# CP (Ceruloplasmin) in Macaca mulatta [F7GFB4]

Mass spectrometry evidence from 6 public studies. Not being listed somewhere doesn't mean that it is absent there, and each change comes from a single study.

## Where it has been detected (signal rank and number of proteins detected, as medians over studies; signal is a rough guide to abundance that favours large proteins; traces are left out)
aqueous humor | no. 14 of 170 (1 study)
cerebrospinal fluid | no. 31 of 750 (1 study)
seminal plasma | no. 170 of 1600 (1 study)
femoral vein | no. 320 of 3300 (1 study)
carotid artery | no. 470 of 4500 (1 study)
uterus | no. 510 of 4800 (1 study)
ovary | no. 560 of 4400 (1 study)
lung | no. 670 of 6200 (1 study)
spleen | no. 840 of 6400 (1 study)
aortic arch | no. 760 of 4800 (1 study)
femoral artery | no. 710 of 3500 (1 study)
skin of back | no. 970 of 5300 (1 study)
thyroid gland | no. 1000 of 5000 (1 study)
cecum | no. 1200 of 6500 (1 study)
stomach | no. 1300 of 6600 (1 study)
facial skin | no. 970 of 3400 (1 study)
liver | no. 1200 of 4900 (1 study)
adrenal gland | no. 1600 of 7100 (1 study)
kidney | no. 1600 of 5900 (1 study)
fallopian tube | no. 1700 of 6400 (1 study)
thymus | no. 1900 of 6800 (1 study)
heart | no. 1400 of 3300 (1 study)
duodenum | no. 2000 of 5900 (1 study)
pituitary gland | no. 2400 of 7200 (1 study)
ileocecum | no. 3500 of 5300 (1 study)
pancreas | no. 3600 of 5300 (1 study)

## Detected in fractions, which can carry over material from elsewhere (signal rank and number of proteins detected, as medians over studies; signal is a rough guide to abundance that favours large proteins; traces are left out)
amniotic fluid, depleted of abundant proteins | no. 19 of 1300 (1 study)
blood plasma, depleted of abundant proteins | no. 14 of 300 (1 study)

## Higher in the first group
elderly (23-27 years) vs juvenile (3 years), in lung of female rhesus macaques: 2.6× (n=4)

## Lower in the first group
gestation day 110 vs day 85, in albumin-depleted amniotic fluid from pregnant rhesus macaques: 1.4× (n=7)